## Cricetulus griseus I79_016329 Ras-related protein Rab-31

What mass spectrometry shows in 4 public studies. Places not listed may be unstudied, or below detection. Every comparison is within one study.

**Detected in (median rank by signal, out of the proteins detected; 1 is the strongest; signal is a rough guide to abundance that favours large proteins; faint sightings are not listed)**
CHO-K1GS cells: #1200 of 4700 (1 study)
CHO-K1 cells: #2100 of 4400 (3 studies, 2000 to 2900)

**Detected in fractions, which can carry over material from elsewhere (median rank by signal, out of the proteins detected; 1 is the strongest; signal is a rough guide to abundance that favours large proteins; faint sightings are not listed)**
CHO cells, subcellular fractions pooled: #710 of 4600 (1 study)